## Mus musculus Rasgef1b, Ras-GEF domain-containing family member 1B [Q8JZL7]

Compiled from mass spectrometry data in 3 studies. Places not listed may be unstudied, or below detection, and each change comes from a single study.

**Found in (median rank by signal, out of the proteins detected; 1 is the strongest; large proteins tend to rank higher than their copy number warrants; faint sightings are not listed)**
  nucleus pulposus; rank 2000 of 4300 (1 study)

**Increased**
  Myc knockout vs control — splenic follicular B cells from mice, sorted and activated in culture with anti-IgM and IL-4 for 24 h — 2.8x (n=3)
  activated vs naive — primary B cells from mouse lymph nodes — 2.9x (n=3)

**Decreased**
  6-AN/Cys@ZIF-8 (24 h) vs untreated — mouse Hepa1-6 hepatoma cells — quantified only in control (n=4)